# Homo sapiens Ras-related protein Rab-44 (RAB44)

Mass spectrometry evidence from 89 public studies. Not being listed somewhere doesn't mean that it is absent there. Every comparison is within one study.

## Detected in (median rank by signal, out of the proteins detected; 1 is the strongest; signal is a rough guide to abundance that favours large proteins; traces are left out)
• bronchoalveolar lavage fluid	rank 390 of 3300 (2 studies, 89 to 690)
• adipose tissue mast cells	rank 450 of 3000 (1 study)
• skin mast cells	rank 510 of 2900 (1 study)
• blood neutrophils	rank 600 of 3500 (10 studies, middle half 370 to 970)
• OCI-AML2 cells	rank 1000 of 5200 (2 studies, 840 to 1200)
• skin-derived mast cells	rank 940 of 4100 (1 study)
• neutrophils	rank 810 of 2900 (5 studies, 490 to 1200)
• vertebra bone marrow	rank 1200 of 5400 (1 study)
• intermediate monocytes	rank 1100 of 4100 (1 study)
• peripheral blood AML blasts	rank 1400 of 5500 (1 study)
• vertebra	rank 1400 of 5700 (1 study)
• leukocytes	rank 580 of 880 (1 study)
• low-density neutrophils	rank 1100 of 3200 (1 study)
• U1 cells (Homo sapiens with Human immunodeficiency virus 1)	rank 1600 of 6400 (1 study)
• SKM-1 cells	rank 1600 of 6000 (1 study)
• acute myeloid leukemia cells	rank 1400 of 4300 (1 study)
• peripheral blood leukemia cells	rank 1600 of 5600 (3 studies, 1400 to 2000)
• AML blasts	rank 1700 of 5800 (2 studies, 1500 to 1900)
• pelvis bone marrow	rank 1700 of 5500 (1 study)
• U937 cells	rank 1600 of 5400 (6 studies, 760 to 2200)
• PL-21 cells	rank 1800 of 5700 (1 study)
• leukemic stem/progenitor cells	rank 2100 of 7800 (1 study)
• pelvis	rank 1700 of 5400 (1 study)
• breast	rank 810 of 1200 (1 study)
• ML-2 cells	rank 1800 of 5800 (1 study)
• bone marrow	rank 1500 of 3800 (2 studies, 1100 to 1900)
• monocytes	rank 1400 of 3000 (3 studies, 560 to 1800)
• OCI cells	rank 1400 of 2900 (1 study)
• Kasumi-1 cells	rank 1800 of 4500 (3 studies, 1300 to 2100)
• OCI-AML5 cells	rank 2000 of 5900 (1 study)
• AML cells	rank 2200 of 5800 (4 studies, 1600 to 4000)
• MOLM-13 cells	rank 2200 of 5800 (3 studies, 2000 to 2500)
• HL-60 cells	rank 2200 of 5500 (4 studies, 1900 to 3000)
• EOL-1 cells	rank 2300 of 5900 (1 study)
• peripheral blood mononuclear cells	rank 2400 of 6300 (3 studies, 1700 to 3100)
• Mono-Mac-6 cells	rank 2400 of 6000 (1 study)
• SIG-M5 cells	rank 2400 of 5800 (1 study)
• peripheral blood leukocytes	rank 2000 of 4100 (1 study)
• PLB-985 cells	rank 2500 of 5900 (1 study)
• KG-1 cells	rank 2600 of 6000 (1 study)
• colon	rank 2400 of 4800 (1 study)
• THP-1 cells	rank 2500 of 5100 (13 studies, middle half 1900 to 3100)
• THP-1 macrophages	rank 2600 of 5200 (2 studies, 2300 to 2900)
• MM6 cells	rank 2800 of 5900 (1 study)
• OCI-AML3 cells	rank 2500 of 4500 (2 studies, 1800 to 3200)
• skull	rank 2800 of 5100 (1 study)
• LOUCY cells	rank 2400 of 3600 (1 study)
• ME-1 cells	rank 3300 of 5800 (1 study)
• NB4 cells	rank 3400 of 6000 (1 study)
• MV4-11 cells	rank 3600 of 6700 (4 studies, 2100 to 4500)
• CD34+ bone marrow cells	rank 2900 of 4100 (1 study)
• UT-7 cells	rank 3700 of 5900 (1 study)
• ovarian tumor	rank 3900 of 6400 (1 study)
• mobilized peripheral blood CD34+ cells	rank 4500 of 8300 (1 study)
• bone marrow plasma cells	rank 3900 of 5900 (1 study)
• CD34+ hematopoietic stem/progenitor cells	rank 4500 of 7000 (1 study)
• Jurkat cells	rank 4800 of 7500 (3 studies, 4000 to 4900)

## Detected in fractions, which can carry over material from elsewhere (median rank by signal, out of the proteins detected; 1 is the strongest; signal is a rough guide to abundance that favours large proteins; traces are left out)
• MCF-12F cells, mitochondria	rank 96 of 2100 (1 study)

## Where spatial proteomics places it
• Golgi apparatus (UniProt gives cell membrane)	THP-1 cells

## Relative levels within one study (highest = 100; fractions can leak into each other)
• haematopoietic and lymphoid cancer cell lines 100, autonomic ganglia cancer cell lines 76, prostate cancer cell lines 66, pleura cancer cell lines 65, down to soft tissue cancer cell lines 39
• OCI-AML2 cells 100, SKM-1 cells 67, Kasumi-1 cells 58, PL-21 cells 55, down to SET-2 cells 2
• TALL-104 cells 100, MOLT-16 cells 96, BE-13 cells 64, ALL-SIL cells 49, down to COG-LL-319h cells 4
• vertebra 100, pelvis 72, skull 43

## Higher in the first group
• 14 days on 2D polystyrene vs day 0 [CD34-positive hematopoietic stem cells from mobilized peripheral blood of healthy donors, expanded in vitro]: 3.6-fold (n=4)
• 14 days on 3D PDMS scaffolds vs day 0 [CD34-positive hematopoietic stem cells from mobilized peripheral blood of healthy donors, expanded in vitro]: 3.1-fold (n=4)
• 100 nM crenolanib vs DMSO control [extracellular vesicles secreted by human MOLM-14 acute myeloid leukemia cells]: 1.4-fold (n=3)
• 10 nM crenolanib plus 50 nM HPI-1 vs DMSO control [extracellular vesicles secreted by human MOLM-14 acute myeloid leukemia cells]: 1.3-fold (n=3)

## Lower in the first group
• M1 macrophages vs monocytes [monocyte-derived myeloid cells from healthy human blood donors vs monocytes from healthy human blood donors]: 13-fold (n=3)
• M2 macrophages vs monocytes [monocyte-derived myeloid cells from healthy human blood donors vs monocytes from healthy human blood donors]: 8.1-fold (n=3)
• wild-type FLI1 overexpression vs empty vector [human MEG-01 megakaryoblastic cells]: 1.5-fold (n=4)
• doxycycline-induced EWSR1-FLI1 knockdown vs untreated [human RD-ES Ewing sarcoma cells with doxycycline-inducible EWSR1-FLI1 shRNA]: 1.7-fold (n=3)
• primary ciliary dyskinesia vs cystic fibrosis before therapy [sputum of adults and adolescents]: 1.7-fold (n=29)
• LPS (100 ng/ml, 24 h) vs untreated [human THP-1 monocytic cells]: 1.6-fold (n=3)
• TNF plus cycloheximide (24 h) vs before treatment [culture supernatant of human THP-1 cells]: 2.7-fold (n=4)
• ERAP1 inhibitor compound 3 (10 µM, 6 days) vs DMSO control [human THP-1 leukemia cells]: 1.8-fold (n=3)
• PMA-differentiated M0 macrophages vs undifferentiated THP-1 monocytes [PMA-differentiated human THP-1 macrophages vs human THP-1 cells]: 1.9-fold (n=3)
• prostratin vs untreated [human U1 promonocytic cells latently infected with HIV-1]: 1.4-fold (n=3)

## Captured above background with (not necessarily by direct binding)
• IRE1α-TurboID vs V5-TurboID control, both with tunicamycin [streptavidin pull-downs of biotinylated proteins from human HMC-1.2 mast cell leukemia cells expressing IRE1α-TurboID vs streptavidin pull-downs of biotinylated proteins from human HMC-1.2 mast cell leukemia cells expressing V5-TurboID]: 2.2-fold (n=3)
• BirA-KINDLIN3 vs wild type, both without added biotin [streptavidin pull-downs from human NB4 promyelocytic leukemia cells differentiated with ATRA for 7 days]: 2.7-fold (n=3)

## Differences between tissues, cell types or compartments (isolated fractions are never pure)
• skull vs vertebra [Homo sapiens]: 2.2-fold lower (n=15)

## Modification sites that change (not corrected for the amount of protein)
• S115 phosphorylation (Q7Z6P3): SCF (8 min) vs untreated [human skin-derived mast cells cultured from skin]: 1.9-fold lower (n=3)
• S115 phosphorylation (Q7Z6P3): SCF (30 min) vs untreated [human skin-derived mast cells cultured from skin]: 1.5-fold lower (n=3)
• S115 phosphorylation (Q7Z6P3): SCF (8 min) vs untreated [human skin-derived mast cells cultured from foreskin tissue]: 1.9-fold lower (n=3)
• S115 phosphorylation (Q7Z6P3): SCF (30 min) vs untreated [human skin-derived mast cells cultured from foreskin tissue]: 1.5-fold lower (n=3)
• S131 phosphorylation (Q7Z6P3): SCF (8 min) vs untreated [human skin-derived mast cells cultured from skin]: 1.8-fold higher (n=3)
• S131 phosphorylation (Q7Z6P3): SCF (30 min) vs untreated [human skin-derived mast cells cultured from skin]: 1.6-fold higher (n=3)
• S131 phosphorylation (Q7Z6P3): SCF (8 min) vs untreated [human skin-derived mast cells cultured from foreskin tissue]: 1.8-fold higher (n=3)
• S131 phosphorylation (Q7Z6P3): SCF (30 min) vs untreated [human skin-derived mast cells cultured from foreskin tissue]: 1.6-fold higher (n=3)
• S339 phosphorylation (Q7Z6P3): SCF (8 min) vs untreated [human skin-derived mast cells cultured from skin]: 1.6-fold higher (n=3)
• S339 phosphorylation (Q7Z6P3): SCF (30 min) vs untreated [human skin-derived mast cells cultured from skin]: 2-fold higher (n=3)
• S339 phosphorylation (Q7Z6P3): SCF (8 min) vs untreated [human skin-derived mast cells cultured from foreskin tissue]: 1.6-fold higher (n=3)
• S339 phosphorylation (Q7Z6P3): SCF (30 min) vs untreated [human skin-derived mast cells cultured from foreskin tissue]: 2-fold higher (n=3)
• S399 phosphorylation (Q7Z6P3): SCF (8 min) vs untreated [human skin-derived mast cells cultured from skin]: 7.8-fold higher (n=3)
• S399 phosphorylation (Q7Z6P3): SCF (30 min) vs untreated [human skin-derived mast cells cultured from skin]: 12-fold higher (n=3)
• S399 phosphorylation (Q7Z6P3): SCF (8 min) vs untreated [human skin-derived mast cells cultured from foreskin tissue]: 7.8-fold higher (n=3)
• S399 phosphorylation (Q7Z6P3): SCF (30 min) vs untreated [human skin-derived mast cells cultured from foreskin tissue]: 12-fold higher (n=3)
• S411 phosphorylation (Q7Z6P3): SCF (8 min) vs untreated [human skin-derived mast cells cultured from skin]: 3.8-fold higher (n=3)
• S487 phosphorylation (Q7Z6P3): SCF (8 min) vs untreated [human skin-derived mast cells cultured from skin]: quantified only in SCF 8 min (n=3)
• S509 phosphorylation (Q7Z6P3): SCF (8 min) vs untreated [human skin-derived mast cells cultured from skin]: 1.6-fold higher (n=3)
• S509 phosphorylation (Q7Z6P3): SCF (30 min) vs untreated [human skin-derived mast cells cultured from skin]: 1.9-fold higher (n=3)
• S509 phosphorylation (Q7Z6P3): SCF (8 min) vs untreated [human skin-derived mast cells cultured from foreskin tissue]: 1.6-fold higher (n=3)
• S509 phosphorylation (Q7Z6P3): SCF (30 min) vs untreated [human skin-derived mast cells cultured from foreskin tissue]: 1.9-fold higher (n=3)
• S569 phosphorylation (Q7Z6P3): SCF (30 min) vs untreated [human skin-derived mast cells cultured from skin]: 1.8-fold higher (n=3)
• S569 phosphorylation (Q7Z6P3): SCF (30 min) vs untreated [human skin-derived mast cells cultured from foreskin tissue]: 1.8-fold higher (n=3)
• S745 phosphorylation (Q7Z6P3): SCF (8 min) vs untreated [human skin-derived mast cells cultured from skin]: 3-fold lower (n=3)
• S745 phosphorylation (Q7Z6P3): SCF (30 min) vs untreated [human skin-derived mast cells cultured from skin]: 3.1-fold lower (n=3)
• S745 phosphorylation (Q7Z6P3): SCF (8 min) vs untreated [human skin-derived mast cells cultured from foreskin tissue]: 3-fold lower (n=3)
• S745 phosphorylation (Q7Z6P3): SCF (30 min) vs untreated [human skin-derived mast cells cultured from foreskin tissue]: 3.1-fold lower (n=3)
• S799 phosphorylation (Q7Z6P3): SCF (8 min) vs untreated [human skin-derived mast cells cultured from skin]: 3.1-fold lower (n=3)
• T403 phosphorylation (Q7Z6P3): SCF (8 min) vs untreated [human skin-derived mast cells cultured from skin]: 6.9-fold higher (n=3)
• T403 phosphorylation (Q7Z6P3): SCF (30 min) vs untreated [human skin-derived mast cells cultured from skin]: quantified only in SCF 30 min (n=3)
• T403 phosphorylation (Q7Z6P3): SCF (8 min) vs untreated [human skin-derived mast cells cultured from foreskin tissue]: quantified only in SCF 8 min (n=3)
• T403 phosphorylation (Q7Z6P3): SCF (30 min) vs untreated [human skin-derived mast cells cultured from foreskin tissue]: quantified only in SCF 30 min (n=3)
• T434 phosphorylation (Q7Z6P3): SCF (8 min) vs untreated [human skin-derived mast cells cultured from skin]: 2.6-fold higher (n=3)
• T434 phosphorylation (Q7Z6P3): SCF (30 min) vs untreated [human skin-derived mast cells cultured from skin]: 2-fold higher (n=3)
• T434 phosphorylation (Q7Z6P3): SCF (8 min) vs untreated [human skin-derived mast cells cultured from foreskin tissue]: 2.6-fold higher (n=3)
• T434 phosphorylation (Q7Z6P3): SCF (30 min) vs untreated [human skin-derived mast cells cultured from foreskin tissue]: 2-fold higher (n=3)
• T475 phosphorylation (Q7Z6P3): SCF (30 min) vs untreated [human skin-derived mast cells cultured from skin]: quantified only in SCF 30 min (n=3)
• T475 phosphorylation (Q7Z6P3): SCF (30 min) vs untreated [human skin-derived mast cells cultured from foreskin tissue]: quantified only in SCF 30 min (n=3)
• T611 phosphorylation (Q7Z6P3): SCF (8 min) vs untreated [human skin-derived mast cells cultured from skin]: quantified only in SCF 8 min (n=3)